**Pseudomonas aeruginosa PA14_17410 (S-formylglutathione hydrolase) [A0A0H2ZER0]**

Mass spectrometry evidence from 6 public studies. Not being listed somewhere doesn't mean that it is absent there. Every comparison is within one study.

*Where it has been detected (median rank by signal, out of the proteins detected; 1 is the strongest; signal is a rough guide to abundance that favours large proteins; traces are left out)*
pellicle biofilm	rank 210 of 1800 (1 study)
cultured cells	rank 1200 of 2600 (6 studies, 320 to 1600)

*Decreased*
nutrient-replete growth vs 48 h nitrogen starvation [Pseudomonas aeruginosa UCBPP-PA14 cells in MOPS minimal medium]: 2.6x (n=4)